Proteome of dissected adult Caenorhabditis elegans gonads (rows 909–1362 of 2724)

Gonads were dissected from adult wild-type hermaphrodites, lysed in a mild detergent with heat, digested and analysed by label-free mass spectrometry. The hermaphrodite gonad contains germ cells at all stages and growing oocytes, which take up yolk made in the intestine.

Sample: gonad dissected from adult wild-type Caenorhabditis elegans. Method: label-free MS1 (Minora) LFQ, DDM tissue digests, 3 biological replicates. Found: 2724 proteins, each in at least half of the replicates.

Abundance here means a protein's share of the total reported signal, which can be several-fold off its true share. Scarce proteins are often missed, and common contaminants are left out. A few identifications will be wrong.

rank,gene,protein_name,share (ppm),seen_in
909,pccb-1,Propionyl Coenzyme A Carboxylase Beta subunit,95,3/3
910,abce-1,"ABC transporter, class E",95,3/3
911,wago-4,Argonaute protein wago-4,95,3/3
912,pro-3,Protein SDA1 homolog,95,3/3
913,nsun-2,tRNA (cytosine(34)-C(5))-methyltransferase,94,3/3
914,sams-4,Probable S-adenosylmethionine synthase 4,94,3/3
915,cisd-3.2,CDGSH Iron Sulfur Domain protein homolog,94,3/3
916,CELE_Y38E10A.22,Armadillo-type protein,94,3/3
917,mrps-35,MRP-S28 domain-containing protein,94,3/3
918,cth-2,Putative cystathionine gamma-lyase 2,93,3/3
919,mrpl-9,"39S ribosomal protein L9, mitochondrial",93,3/3
920,rpa-2,RPA_C domain-containing protein,93,3/3
921,xpo-1,Importin N-terminal domain-containing protein,93,3/3
922,nath-10,RNA cytidine acetyltransferase,93,3/3
923,C30G12.2,"DeHydrogenases, Short chain",92,3/3
924,rpb-8,"Probable DNA-directed RNA polymerases I, II, and III subunit RPABC3",92,3/3
925,mex-5,Zinc finger protein mex-5,92,3/3
926,C49H3.3,UPF0642 protein YBL028C,92,3/3
927,gcst-1,Aminomethyltransferase,92,3/3
928,kin-19,Casein kinase I isoform alpha,91,3/3
929,acs-19,Acetyl-coenzyme A synthetase,91,2/3
930,pnn-1,Pinin_SDK_memA domain-containing protein,91,3/3
931,CELE_R151.2,ribose-phosphate diphosphokinase,91,3/3
932,npp-23,Nuclear Pore complex Protein,91,3/3
933,dnj-29,J domain-containing protein,91,3/3
934,drp-1,Dynamin-1-like protein drp-1,91,3/3
935,skr-2,Skp1-related protein,91,3/3
936,ecps-1,ECm29 Proteasome adaptor and Scaffold,91,3/3
937,mrpl-37,"Mitochondrial Ribosomal Protein, Large",90,3/3
938,sart-1,SNU (Yeast Small NUclear ribonucleoprotein associated) homolog,90,3/3
939,tbg-1,Tubulin gamma chain,90,3/3
940,C11D2.7,PUA domain-containing protein,90,3/3
941,ril-1,RNAi-Induced Longevity,89,3/3
942,CELE_JC8.2,WD_REPEATS_REGION domain-containing protein,89,3/3
943,htp-1,HORMA domain-containing protein,89,3/3
944,edc-3,DFDF domain-containing protein,89,3/3
945,ccg-1,Conserved Cysteine/Glycine domain protein,89,3/3
946,mcm-2,DNA replication licensing factor MCM2,89,3/3
947,Y57G11C.3,Putative 6-phosphogluconolactonase,89,3/3
948,fat-1,Omega-3 fatty acid desaturase fat-1,88,3/3
949,mrps-17,Small ribosomal subunit protein uS17m,88,3/3
950,CELE_F48E3.4,Peptidase S1 domain-containing protein,88,3/3
951,snr-3,Probable small nuclear ribonucleoprotein Sm D1,88,3/3
952,Y43F8C.13,Nucleoside hydrolase,88,3/3
953,gpdh-2,Probable glycerol-3-phosphate dehydrogenase 2,88,3/3
954,mrg-1,Mortality factor related protein 1,88,3/3
955,set-9,Histone-lysine N-methyltransferase set-9,87,3/3
956,eat-3,"Dynamin-like 120 kDa protein, mitochondrial",86,3/3
957,got-2.2,Aspartate aminotransferase,86,3/3
958,CELE_VF13D12L.3,Malate dehydrogenase,86,3/3
959,ppm-1.A,Protein phosphatase ppm-1.A,86,3/3
960,upb-1,CN hydrolase domain-containing protein,86,3/3
961,bckd-1A,"2-oxoisovalerate dehydrogenase subunit alpha, mitochondrial",86,3/3
962,Y92H12BL.1,Threonylcarbamoyladenosine tRNA methylthiotransferase,86,3/3
963,eif-2A,Eukaryotic translation initiation factor 2A,85,3/3
964,acbp-3,Acyl-CoA-binding protein homolog 3,85,3/3
965,let-630,"Protein PTCD3 homolog, mitochondrial",85,3/3
966,cdc-5l,Cell Division Cycle related,85,3/3
967,mrps-7,Small ribosomal subunit protein uS7m,85,3/3
968,2O16,2O16,85,3/3
969,imb-1,Importin N-terminal domain-containing protein,85,3/3
970,erm-1,Moesin/ezrin/radixin homolog 1,85,3/3
971,gck-1,Germinal center kinase 1,84,3/3
972,B0250.5,"Probable 3-hydroxyisobutyrate dehydrogenase, mitochondrial",84,3/3
973,asp-3,Aspartic protease 3,84,3/3
974,rpac-19,Probable DNA-directed RNA polymerases I and III subunit RPAC2,84,3/3
975,aldo-1,Fructose-bisphosphate aldolase 1,84,2/3
976,CELE_D2005.4,TPR_REGION domain-containing protein,84,3/3
977,famh-136,FAM161 homolog famh-136,84,3/3
978,copa-1,Coatomer subunit alpha,83,3/3
979,asp-4,Aspartic protease 4,83,3/3
980,CELE_F32A11.1,Mitochondrial import inner membrane translocase subunit Tim21,83,3/3
981,pqn-87,MATH domain-containing protein,83,3/3
982,dpy-11,Thioredoxin domain-containing protein,83,3/3
983,T27F2.1,Uncharacterized protein T27F2.1,82,3/3
984,acly-2,ATP-citrate synthase,82,3/3
985,uaf-1,Splicing factor U2AF 65 kDa subunit,82,3/3
986,dlc-1,"Dynein light chain 1, cytoplasmic",82,3/3
987,C48B6.2,U3 small nucleolar ribonucleoprotein protein imp3,82,3/3
988,C05C10.3,"Probable succinyl-CoA:3-ketoacid coenzyme A transferase, mitochondrial",82,3/3
989,C42D4.1,DUF148 domain-containing protein,81,3/3
990,spcs-2,Signal peptidase complex subunit 2,81,3/3
991,nos-3,Nanos-type domain-containing protein,81,3/3
992,krr-1,KRR1 small subunit processome component,81,3/3
993,ima-2,Importin subunit alpha-2,81,3/3
994,sco-1,SCO (Yeast Suppressor of Cytochrome Oxidase deficiency) homolog,81,3/3
995,C03H5.3,SRF-dependent transcription regulation-associated protein,81,3/3
996,dli-1,Dynein light intermediate chain,81,3/3
997,CELE_F56A8.3,Disease resistance R13L4/SHOC-2-like LRR domain-containing protein,80,3/3
998,vpr-1,Major sperm protein,80,3/3
999,ndub-2,"Probable NADH dehydrogenase [ubiquinone] 1 beta subcomplex subunit 2, mitochondrial",80,3/3
1000,ddp-1,Mitochondrial import inner membrane translocase subunit Tim8,80,3/3
1001,CELE_D2030.3,Fanconi anemia group I protein,80,3/3
1002,nuc-1,Deoxyribonuclease-2,80,3/3
1003,sec-61.b,Protein transport protein Sec61 subunit beta,80,3/3
1004,npp-6,Nuclear Pore complex Protein,80,3/3
1005,teg-4,CPSF_A domain-containing protein,79,3/3
1006,CELE_Y45F10D.7,WD_REPEATS_REGION domain-containing protein,79,3/3
1007,CELE_K05C4.5,WD_REPEATS_REGION domain-containing protein,79,3/3
1008,perm-1,PERMeable eggshell,79,3/3
1009,rab-5,RAB family,79,3/3
1010,mrps-23,Small ribosomal subunit protein mS23,79,3/3
1011,mcm-7,DNA replication licensing factor MCM7,79,3/3
1012,nuo-6,NADH dehydrogenase [ubiquinone] 1 beta subcomplex subunit 4,78,3/3
1013,rae-1,mRNA export factor rae-1,78,3/3
1014,gls-1,Germline survival defective-1,78,3/3
1015,mrps-16,Small ribosomal subunit protein bS16m,78,3/3
1016,plk-1,Serine/threonine-protein kinase plk-1,78,3/3
1017,mpst-1,Putative thiosulfate sulfurtransferase mpst-1,78,3/3
1018,sams-3,Probable S-adenosylmethionine synthase 3,78,2/3
1019,suca-1,"Succinate--CoA ligase [ADP-forming] subunit beta, mitochondrial",78,3/3
1020,C31C9.2,D-3-phosphoglycerate dehydrogenase,78,2/3
1021,ubc-18,Ubiquitin-conjugating enzyme E2 ubc-18,77,3/3
1022,nlt-1,Non-specific lipid-transfer protein-like 1,77,3/3
1023,snx-3,PX domain-containing protein,77,3/3
1024,spc-1,SPeCtrin,77,3/3
1025,CELE_Y39G8B.1,Aldo_ket_red domain-containing protein,77,3/3
1026,CELE_F35G12.12,26S proteasome non-ATPase regulatory subunit 5,77,3/3
1027,glrx-10,Glutaredoxin-1,76,3/3
1028,ufm-1,Ubiquitin-fold modifier 1,76,3/3
1029,mrpl-50,"39S ribosomal protein L50, mitochondrial",76,3/3
1030,nxf-1,Nuclear RNA export factor 1,76,3/3
1031,rnr-1,Ribonucleoside-diphosphate reductase large subunit,76,3/3
1032,CELE_K08F4.3,Translocon-associated protein subunit beta,76,3/3
1033,C16C10.4,Probable histone deacetylase complex subunit SAP18,76,3/3
1034,CELE_F13G3.10,HYPK_UBA domain-containing protein,75,3/3
1035,nol-10,NUC153 domain-containing protein,75,3/3
1036,zyg-9,Zygote defective protein 9,75,3/3
1037,hmg-5,HMG box-containing protein 5,75,3/3
1038,syp-2,Biogenesis of lysosome-related organelles complex 1 subunit 1,75,3/3
1039,nid-1,NIDogen (Basement membrane protein),75,3/3
1040,ogdh-2,Probable 2-oxoadipate dehydrogenase complex component E1 homolog,75,3/3
1041,dyci-1,WD_REPEATS_REGION domain-containing protein,74,3/3
1042,crn-3,Exosome complex component 10 homolog,74,3/3
1043,CELE_F01G4.4,CNH domain-containing protein,74,2/3
1044,F37H8.5,GILT-like protein F37H8.5,74,3/3
1045,mrpl-41,Large ribosomal subunit protein mL41,74,3/3
1046,zyg-12,Zygote defective protein 12,74,3/3
1047,B0238.11,HMG box domain-containing protein,74,3/3
1048,rbm-26,C3H1-type domain-containing protein,74,3/3
1049,rnp-8,RRM domain-containing protein,73,3/3
1050,ddx-10,ATP-dependent RNA helicase,73,3/3
1051,clik-1,CaLponIn-liKe proteins,73,3/3
1052,syf-1,SYF pre-mRNA splicing factor homolog,72,3/3
1053,uev-1,Ubiquitin-conjugating enzyme E2 variant 1,72,3/3
1054,skr-1,Skp1-related protein,72,3/3
1055,ztf-7,Zinc finger protein ztf-7,72,3/3
1056,lsm-4,Probable U6 snRNA-associated Sm-like protein LSm4,72,3/3
1057,rpoa-49,RNA POlymerase I (A) subunit,72,3/3
1058,CELE_Y116A8C.27,ATP synthase mitochondrial F1 complex assembly factor 2,72,3/3
1059,CELE_F56F11.4,AAA domain-containing protein,72,3/3
1060,dnc-1,Dynactin subunit 1,72,3/3
1061,CELE_Y53G8AR.9,C3H1-type domain-containing protein,71,3/3
1062,ldh-1,L-lactate dehydrogenase,71,2/3
1063,mrps-34,"Mitochondrial Ribosomal Protein, Small",71,3/3
1064,ZK795.3,Brix domain-containing protein ZK795.3,70,3/3
1065,CELE_F17A9.4,Oxidored_FMN domain-containing protein,70,3/3
1066,CELE_W05F2.3,Transmembrane protein,70,3/3
1067,rnp-3,RNP (RRM RNA binding domain) containing,70,3/3
1068,rsp-8,RRM domain-containing protein,70,3/3
1069,T20B12.7,Anamorsin homolog,69,3/3
1070,gld-2,Poly(A) RNA polymerase gld-2,69,3/3
1071,CELE_F53F1.2,Aldo_ket_red domain-containing protein,69,2/3
1072,let-767,Very-long-chain 3-oxooacyl-coA reductase let-767,69,3/3
1073,ddl-3,Daf-16-Dependent Longevity (WT but not daf-16 lifespan increased),69,3/3
1074,him-1,Structural maintenance of chromosomes protein 1,69,3/3
1075,npp-5,Nuclear pore complex protein 5,68,3/3
1076,CELE_F40F8.11,NADAR domain-containing protein,68,3/3
1077,CELE_W10C8.5,arginine kinase,68,3/3
1078,ntl-9,CCR4-NOT transcription complex subunit 9,68,3/3
1079,CELE_Y54E10A.6,B3_4 domain-containing protein,68,3/3
1080,acdh-13,Acyl CoA DeHydrogenase,68,3/3
1081,sec-24.1,Yeast SEC homolog,68,2/3
1082,swsn-1,SANT domain-containing protein,68,3/3
1083,pcca-1,"Propionyl-CoA carboxylase alpha chain, mitochondrial",68,3/3
1084,W03F9.1,Zinc finger protein ZPR1 homolog,68,3/3
1085,cope-1,Coatomer subunit epsilon,68,3/3
1086,CELE_F49E2.5,Nucleolar protein 16,68,3/3
1087,lbp-5,Fatty acid-binding protein homolog 5,68,3/3
1088,ncbp-1,Nuclear cap-binding protein subunit 1,67,3/3
1089,CELE_F31D4.9,NADH dehydrogenase [ubiquinone] 1 alpha subcomplex subunit 1,67,3/3
1090,sart-3,"Spliceosome associated factor 3, U4/U6 recycling protein",67,3/3
1091,atln-1,GB1/RHD3-type G domain-containing protein,67,3/3
1092,ttx-7,Inositol monophosphatase ttx-7,67,3/3
1093,CELE_W07E11.1,glutamate synthase (NADH),67,2/3
1094,mcm-4,DNA replication licensing factor mcm-4,67,3/3
1095,rpb-10,"DNA-directed RNA polymerases I, II, and III subunit RPABC5",66,3/3
1096,tag-153,NOT2_3_5 domain-containing protein,66,3/3
1097,CELE_F13D12.5,Transmembrane protein,66,3/3
1098,T26G10.1,Putative ATP-dependent RNA helicase T26G10.1,65,3/3
1099,npp-14,Nuclear pore complex protein 14,65,3/3
1100,gsy-1,Glycogen [starch] synthase,65,3/3
1101,tin-13,Mitochondrial import inner membrane translocase subunit tim-13,65,3/3
1102,CELE_Y105C5B.5,DUF4440 domain-containing protein,65,2/3
1103,zwl-1,Protein zwilch homolog,65,3/3
1104,CELE_F20G2.2,"DeHydrogenases, Short chain",64,3/3
1105,CELE_T10F2.2,Mitochondrial ornithine transporter 1,64,3/3
1106,alh-3,10-formyltetrahydrofolate dehydrogenase,64,3/3
1107,cpg-1,Chondroitin proteoglycan 1,64,3/3
1108,CELE_T25G3.3,60S ribosomal export protein NMD3,64,3/3
1109,imp-2,Intramembrane protease 2,64,3/3
1110,lmp-1,LAMP family protein lmp-1,64,3/3
1111,C45B2.1,Neuropeptide-Like Protein,64,2/3
1112,hrpf-1,HnRNP F homolog,64,3/3
1113,nduf-7,"Probable NADH dehydrogenase [ubiquinone] iron-sulfur protein 7, mitochondrial",63,3/3
1114,unc-116,Kinesin heavy chain,63,3/3
1115,emb-5,Suppressor of Ty 6 homolog,63,3/3
1116,3E324,WD repeat-containing protein 55,63,3/3
1117,smc-4,Structural maintenance of chromosomes protein 4,63,3/3
1118,rmd-1,Regulator of microtubule dynamics protein 1,63,3/3
1119,sax-7,Fibronectin type-III domain-containing protein,63,3/3
1120,CELE_Y17G7B.12,RNA exonuclease 4,63,3/3
1121,mrpl-49,Large ribosomal subunit protein mL49,63,3/3
1122,B0513.4,Transposase,63,3/3
1123,prp-17,WD_REPEATS_REGION domain-containing protein,63,3/3
1124,plrg-1,WD_REPEATS_REGION domain-containing protein,62,3/3
1125,nra-4,Nicotinic receptor-associated protein 4,62,3/3
1126,cbl-1,cystathionine gamma-lyase,62,2/3
1127,djr-1.1,Glutathione-independent glyoxalase DJR-1.1,62,3/3
1128,CELE_F28H7.3,Lipase_3 domain-containing protein,62,3/3
1129,exos-7,RNase_PH domain-containing protein,62,3/3
1130,gfm-1,"Elongation factor G, mitochondrial",62,3/3
1131,C24D10.6,CHCH domain-containing protein,62,3/3
1132,gldc-1,Glycine cleavage system P protein,61,3/3
1133,isy-1,Protein isy-1,61,3/3
1134,pqn-27,Prion-like-(Q/N-rich)-domain-bearing protein,61,3/3
1135,copd-1,Probable coatomer subunit delta,61,3/3
1136,adah-1,A_deaminase domain-containing protein,61,3/3
1137,isw-1,Chromatin-remodeling complex ATPase chain isw-1,61,3/3
1138,mix-1,Mitotic chromosome and X-chromosome-associated protein mix-1,61,3/3
1139,ZK1307.1,Uncharacterized protein ZK1307.1,61,2/3
1140,zfr-1,DZF domain-containing protein,61,3/3
1141,CELE_Y50D4B.4,PAW domain-containing protein,60,2/3
1142,let-92,Serine/threonine-protein phosphatase 2A catalytic subunit,60,3/3
1143,CELE_F56C9.6,ZM domain-containing protein,60,3/3
1144,CELE_W08F4.3,Sigma non-opioid intracellular receptor 1,60,3/3
1145,asp-2,Peptidase A1 domain-containing protein,60,3/3
1146,dap-3,Mammalian cell Death Associated Protein related,60,3/3
1147,dhs-13,"DeHydrogenases, Short chain",60,3/3
1148,CELE_F19B6.1,Uridine kinase,60,3/3
1149,ugt-22,UDP-glucuronosyltransferase,60,3/3
1150,hrpf-2,RRM domain-containing protein,60,3/3
1151,aatf-1,AATF homolog,60,3/3
1152,CELE_T23G7.3,G-patch domain-containing protein,59,3/3
1153,ttr-41,TransThyretin-Related family domain,59,3/3
1154,daz-1,DAZ protein 1,59,3/3
1155,dcap-1,mRNA-decapping enzyme 1,59,3/3
1156,umps-1,Uridine 5'-monophosphate synthase,59,3/3
1157,unc-108,Ras-related protein Rab-2,59,3/3
1158,kin-10,Casein kinase II subunit beta,59,3/3
1159,dnj-9,J domain-containing protein,59,3/3
1160,arx-4,Probable actin-related protein 2/3 complex subunit 2,59,3/3
1161,tsfm-1,"Elongation factor Ts, mitochondrial",59,3/3
1162,pah-1,Phenylalanine-4-hydroxylase,58,2/3
1163,emg-1,Ribosomal RNA small subunit methyltransferase nep-1,58,3/3
1164,tppp-1,Tubulin polymerization-promoting protein homolog,58,2/3
1165,ech-5,Enoyl-CoA Hydratase,58,3/3
1166,gpdh-3,"Probable glycerol-3-phosphate dehydrogenase, mitochondrial",58,3/3
1167,tmed-10,GOLD domain-containing protein,58,3/3
1168,CELE_Y92H12BR.2,Chromatin target of PRMT1 protein C-terminal domain-containing protein,58,3/3
1169,C26F1.3,Uncharacterized protein C26F1.3,57,3/3
1170,mppa-1,Mitochondrial-processing peptidase subunit alpha,57,3/3
1171,unc-87,Protein unc-87,57,3/3
1172,rnp-5,RRM domain-containing protein,57,3/3
1173,emc-2,ER membrane protein complex subunit 2,57,3/3
1174,sun-1,Sun domain-containing protein 1,57,3/3
1175,rpoa-2,DNA-directed RNA polymerase I subunit RPA2 homolog,57,3/3
1176,sut-2,Zinc finger CCCH domain-containing protein 14,57,3/3
1177,mlc-1,Myosin regulatory light chain 1,57,3/3
1178,CELE_F58B4.5,CHK domain-containing protein,57,2/3
1179,kynu-1,Kynureninase,57,3/3
1180,B0001.4,Probable uridine-cytidine kinase,57,3/3
1181,cdc-37,Probable Hsp90 co-chaperone cdc37,57,3/3
1182,alh-6,Multifunctional fusion protein,56,3/3
1183,rod-1,Kinetochore-associated protein rod-1,56,3/3
1184,lsm-7,Sm domain-containing protein,56,3/3
1185,cpz-1,Cathepsin Z-1,56,3/3
1186,ZC434.4,Ribosomal RNA-processing protein 7 homolog,56,3/3
1187,sap-49,Splicing factor 3B subunit 4,56,3/3
1188,CELE_Y54H5A.2,Protein HGH1 homolog,56,3/3
1189,bag-1,BAG family molecular chaperone regulator 1,56,3/3
1190,ampd-1,AMP deaminase,55,2/3
1191,CELE_F48C1.6,OCIA domain-containing protein,55,3/3
1192,mev-1,"Succinate dehydrogenase cytochrome b560 subunit, mitochondrial",55,3/3
1193,hint-1,Histidine triad nucleotide-binding protein 1,55,3/3
1194,got-1.2,"Aspartate aminotransferase, cytoplasmic",55,3/3
1195,mrpl-48,Ribosomal_S10 domain-containing protein,55,3/3
1196,aprt-1,Adenine phosphoribosyltransferase,55,3/3
1197,C16C10.2,Probable U3 small nucleolar RNA-associated protein 11,55,3/3
1198,CELE_F52B5.2,Protein kinase domain-containing protein,55,3/3
1199,cpt-2,Calponin-homology (CH) domain-containing protein,55,3/3
1200,nono-1,"NONO (Conserved nuclear protein, aka PSF) homolog",55,3/3
1201,ttr-51,TransThyretin-Related family domain,55,3/3
1202,gyg-2,GlYcoGenin like,55,3/3
1203,CELE_T02D1.8,DUF4440 domain-containing protein,55,2/3
1204,mask-1,Ankyrin repeat and KH domain-containing protein mask-1,55,3/3
1205,dlat-2,2-oxoacid_dh domain-containing protein,55,3/3
1206,ned-8,Ubiquitin-like protein NEDD8,54,3/3
1207,maoc-1,MAO-C-like dehydratase domain,54,3/3
1208,npp-3,Nuclear Pore complex Protein,54,3/3
1209,C47B2.2,Uracil phosphoribosyltransferase homolog,54,3/3
1210,CELE_H34C03.2,Ubiquitin carboxyl-terminal hydrolase,54,3/3
1211,timm-23,"Translocase, Inner Mitochondrial Membrane",54,3/3
1212,CELE_Y71H10B.1,Cytosolic purine 5'-nucleotidase,54,2/3
1213,syp-1,Synaptonemal complex protein SYP-1,54,3/3
1214,CELE_Y111B2A.3,Helicase sen1,54,3/3
1215,ymel-1,ATP-dependent zinc metalloprotease YME1 homolog,54,3/3
1216,CELE_F25G6.9,Signal recognition particle 14 kDa protein,54,3/3
1217,htp-3,HORMA domain-containing protein,54,3/3
1218,unc-132,AAA_28 domain-containing protein,54,3/3
1219,repo-1,Matrin-type domain-containing protein,54,3/3
1220,ZK686.3,Probable dolichyl-diphosphooligosaccharide--protein glycosyltransferase subunit 3,54,3/3
1221,mog-5,Probable pre-mRNA-splicing factor ATP-dependent RNA helicase mog-5,53,3/3
1222,lpd-9,LiPid Depleted,53,3/3
1223,let-721,"Electron transfer flavoprotein-ubiquinone oxidoreductase, mitochondrial",53,3/3
1224,gpc-2,G protein gamma domain-containing protein,53,3/3
1225,wdr-4,tRNA (guanine-N(7)-)-methyltransferase non-catalytic subunit,53,3/3
1226,qdpr-1,Quinoid DihydroPteridine Reductase,53,2/3
1227,CELE_K07F5.14,NUC153 domain-containing protein,53,3/3
1228,F37F2.2,Probable signal recognition particle 19 kDa protein,53,3/3
1229,gst-5,Probable glutathione S-transferase 5,53,2/3
1230,syp-5,PH domain-containing protein,53,3/3
1231,exos-9,Exosome complex component RRP45,52,3/3
1232,cox-6c,COX6C domain-containing protein,52,3/3
1233,acs-14,Fatty Acid CoA Synthetase family,52,3/3
1234,mct-2,MFS domain-containing protein,52,3/3
1235,marb-1,Isochorismatase domain-containing protein,52,3/3
1236,dpf-5,acylaminoacyl-peptidase,52,3/3
1237,gst-20,Glutathione S-Transferase,52,2/3
1238,znf-593,Zinc finger protein 593 homolog,52,3/3
1239,ppw-1,Piwi-like protein,52,3/3
1240,dif-1,Protein dif-1,52,3/3
1241,K12H4.5,Uncharacterized protein K12H4.5,52,3/3
1242,ekl-1,Tudor domain-containing protein,52,3/3
1243,rab-6.2,Ras-related protein rab-6.2,52,3/3
1244,cyn-13,Peptidyl-prolyl cis-trans isomerase E,52,3/3
1245,ubc-13,Ubiquitin-conjugating enzyme E2 13,52,2/3
1246,mrpl-54,"Mitochondrial Ribosomal Protein, Large",52,3/3
1247,CELE_F46H5.7,AMPK1_CBM domain-containing protein,51,3/3
1248,CELE_K07A1.10,Growth arrest and DNA damage-inducible proteins-interacting protein 1,51,3/3
1249,dbt-1,"Lipoamide acyltransferase component of branched-chain alpha-keto acid dehydrogenase complex, mitochondrial",51,3/3
1250,CELE_T24H7.9,GyrI-like domain-containing protein,51,3/3
1251,CELE_Y66D12A.19,ArgoN domain-containing protein,51,3/3
1252,F45G2.8,Mitochondrial import inner membrane translocase subunit tim-16,51,3/3
1253,CELE_W01A11.1,Epoxide hydrolase,51,3/3
1254,gst-13,Glutathione S-Transferase,51,2/3
1255,CELE_Y23H5B.5,U3 small nucleolar RNA-associated protein 15 homolog,50,3/3
1256,ctsa-1.2,Serine carboxypeptidase ctsa-1.2,50,3/3
1257,B0464.6,Uncharacterized protein B0464.6,50,3/3
1258,CELE_Y69A2AR.3,"NADH dehydrogenase [ubiquinone] flavoprotein 3, mitochondrial",50,3/3
1259,CELE_E04F6.8,Cuticle protein,50,3/3
1260,CELE_Y82E9BR.18,Nuclear export mediator factor NEMF,50,3/3
1261,hcp-2,HoloCentric chromosome binding Protein,49,3/3
1262,CELE_F25H2.4,MPN domain-containing protein,49,3/3
1263,timm-17B.1,Probable mitochondrial import inner membrane translocase subunit tim-17B.1,49,3/3
1264,C16A3.6,Protein MAK16 homolog,49,3/3
1265,CELE_Y39A1A.3,Sjogren's syndrome/scleroderma autoantigen 1 (Autoantigen p27),49,3/3
1266,tbb-1,Tubulin beta chain,49,3/3
1267,CELE_T19B10.2,DUF19 domain-containing protein,49,2/3
1268,xrn-2,5'-3' exoribonuclease 2 homolog,48,3/3
1269,mrps-9,Small ribosomal subunit protein uS9m,48,3/3
1270,oxy-5,Uncharacterized protein,48,3/3
1271,oma-1,CCCH-type zinc finger protein oma-1,48,3/3
1272,msra-1,peptide-methionine (S)-S-oxide reductase,48,2/3
1273,unc-85,Probable histone chaperone asf-1,48,3/3
1274,mrps-6,"Mitochondrial Ribosomal Protein, Small",48,3/3
1275,C46A5.6,Uncharacterized protein,48,3/3
1276,B0035.3,Macro domain-containing protein,48,3/3
1277,rpl-23A.1,Large ribosomal subunit protein uL23A,48,3/3
1278,syf-3,SYF pre-mRNA splicing factor homolog,48,3/3
1279,ltah-1.2,Leuk-A4-hydro_C domain-containing protein,48,2/3
1280,emr-1,Emerin homolog 1,48,3/3
1281,ucr-11,Ubiquinol-Cytochrome c oxidoReductase complex,48,3/3
1282,taap-1,TAil-Anchored Protein,48,3/3
1283,pph-5,Serine/threonine-protein phosphatase 5,48,2/3
1284,spr-2,Suppressor of presenilin-2,48,3/3
1285,ptc-1,Protein patched homolog 1,48,3/3
1286,npp-19,Nucleoporin NUP35,48,3/3
1287,drr-2,RRM domain-containing protein,48,3/3
1288,CELE_W05F2.6,RRM domain-containing protein,48,3/3
1289,mrps-10,Small ribosomal subunit protein uS10m,47,3/3
1290,elb-1,ELongin B,47,3/3
1291,vha-20,Vacuolar H ATPase,47,3/3
1292,ZK686.2,Putative ATP-dependent RNA helicase ZK686.2,47,3/3
1293,mtx-2,Metaxin-2 homolog,47,3/3
1294,CELE_ZK1320.9,Acetyl-CoA hydrolase,47,3/3
1295,grd-3,Ground-like domain-containing protein,47,2/3
1296,cest-33,Esterase cest-33,47,2/3
1297,srp-7,SERPIN domain-containing protein,47,2/3
1298,fzo-1,Transmembrane GTPase fzo-1,47,3/3
1299,nra-2,Nicalin,47,3/3
1300,C32D5.8,Thioredoxin domain-containing protein,47,3/3
1301,alh-4,Aldehyde dehydrogenase,46,3/3
1302,rpb-11,Probable DNA-directed RNA polymerase II subunit RPB11,46,3/3
1303,daf-22,Non-specific lipid-transfer protein-like 2,46,3/3
1304,CELE_K09E2.3,DUF1513 domain-containing protein,46,3/3
1305,CELE_ZC247.1,63 kDa sperm flagellar membrane protein,46,3/3
1306,C44B7.5,Uncharacterized protein C44B7.5,46,3/3
1307,lec-3,32 kDa beta-galactoside-binding lectin lec-3,46,3/3
1308,T13F2.2,Putative RNA polymerase II transcriptional coactivator,46,3/3
1309,mcm-6,DNA replication licensing factor mcm-6,46,3/3
1310,CELE_F38A5.2,TraB domain-containing protein,46,3/3
1311,plk-2,Serine/threonine-protein kinase plk-2,46,3/3
1312,ife-2,Eukaryotic translation initiation factor 4E-2,46,3/3
1313,syx-4,Putative syntaxin-4,46,3/3
1314,phm-2,Pharyngeal muscle protein 2,46,3/3
1315,F38B2.4,Adenylate kinase isoenzyme 1,46,2/3
1316,C15H9.9,Protein sleepless,45,3/3
1317,CELE_E04F6.9,Periplasmic protein,45,3/3
1318,let-418,Protein let-418,45,3/3
1319,ctr-9,RNA polymerase-associated protein CTR9,45,3/3
1320,F44B9.8,Probable replication factor C subunit 5,45,3/3
1321,CELE_R02F2.9,RF_PROK_I domain-containing protein,45,3/3
1322,dylt-1,DYnein Light chain (Tctex type),45,3/3
1323,mrps-25,Small ribosomal subunit protein mS25,45,3/3
1324,T24H10.1,Putative transcription elongation factor S-II,45,3/3
1325,thoc-5,THO Complex (Transcription factor/nuclear export) subunit,45,3/3
1326,ddx-15,Pre-mRNA-splicing factor ATP-dependent RNA helicase ddx-15,45,3/3
1327,cdc-73,Cell division cycle protein 73,45,3/3
1328,rpia-1,Probable-ribose 5-phosphate isomerase,44,3/3
1329,gspd-1,Glucose-6-phosphate 1-dehydrogenase,44,2/3
1330,mrpl-22,"39S ribosomal protein L22, mitochondrial",44,3/3
1331,C39D10.7,Chitin-binding type-2 domain-containing protein,43,3/3
1332,let-611,DNA-directed RNA polymerase III subunit RPC3,43,3/3
1333,rsp-5,"Probable splicing factor, arginine/serine-rich 5",43,3/3
1334,nxt-1,NTF2-related export protein,43,3/3
1335,fars-2,phenylalanine--tRNA ligase,43,3/3
1336,tlk-1,Serine/threonine-protein kinase tousled-like 1,43,2/3
1337,gst-36,Probable glutathione S-transferase gst-36,43,2/3
1338,F52B11.2,Probable phosphomannomutase,43,3/3
1339,lbp-3,Fatty acid-binding protein homolog 3,43,2/3
1340,pabp-2,RRM domain-containing protein,43,3/3
1341,CELE_D1054.8,"DeHydrogenases, Short chain",43,2/3
1342,ubql-1,Ubiquilin,43,3/3
1343,faah-4,Monoglyceride lipase faah-4,43,3/3
1344,rfc-2,AAA domain-containing protein,43,3/3
1345,mppb-1,Mitochondrial-processing peptidase subunit beta,42,3/3
1346,CELE_T22H9.1,rRNA biogenesis protein RRP36,42,3/3
1347,rap-1,Ras-related protein Rap-1,42,3/3
1348,CELE_F38A1.8,SRP54 domain-containing protein,42,3/3
1349,CELE_F48E8.3,FAD_binding_2 domain-containing protein,42,2/3
1350,plst-1,PLaSTin (Actin bundling protein) homolog,42,3/3
1351,R12E2.11,Orotate phosphoribosyltransferase,42,3/3
1352,rpb-3,RPOLD domain-containing protein,42,3/3
1353,pck-1,phosphoenolpyruvate carboxykinase (GTP),42,2/3
1354,mrpl-45,Large ribosomal subunit protein mL45,42,3/3
1355,hacl-1,2-HydroxyAcyl-CoA Lyase 1,42,2/3
1356,rpb-6,"Probable DNA-directed RNA polymerases I, II, and III subunit RPABC2",42,3/3
1357,ubxn-1,UBX domain-containing protein 1,42,3/3
1358,lin-5,Spindle apparatus protein lin-5,41,3/3
1359,pafo-1,RNA polymerase II-associated factor 1 homolog,41,3/3
1360,cpr-9,Pept_C1 domain-containing protein,41,3/3
1361,rpb-4,RPOL4c domain-containing protein,41,3/3
1362,ttr-48,TransThyretin-Related family domain,41,3/3